# Isoamylamine

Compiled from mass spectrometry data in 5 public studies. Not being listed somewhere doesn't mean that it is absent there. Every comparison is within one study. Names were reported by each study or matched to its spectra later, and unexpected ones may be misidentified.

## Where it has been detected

- feces (Homo sapiens) — 1 study
- feces (Mus musculus) — 1 study
- cecal contents (Mus musculus) — 1 study
- small intestine contents (microbial community with Mus musculus) — 1 study
- cecal contents (microbial community with Mus musculus) — 1 study
- feces (microbial community with Mus musculus) — 1 study

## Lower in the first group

- cecal contents of adult C57BL/6 mice | streptomycin treatment vs untreated | quantified only in Cecum control (n=4)